# 5568081 V-type proton ATPase subunit H in Aedes aegypti

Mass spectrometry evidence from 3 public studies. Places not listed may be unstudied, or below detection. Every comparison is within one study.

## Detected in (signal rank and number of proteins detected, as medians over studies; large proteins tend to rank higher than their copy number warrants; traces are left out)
midgut | rank 200 of 2900 (1 study)
testis (Aedes aegypti with Wolbachia pipientis) | rank 350 of 2400 (1 study)
larva | rank 420 of 860 (1 study)
embryo (Aedes aegypti with Wolbachia pipientis) | rank 660 of 1000 (1 study)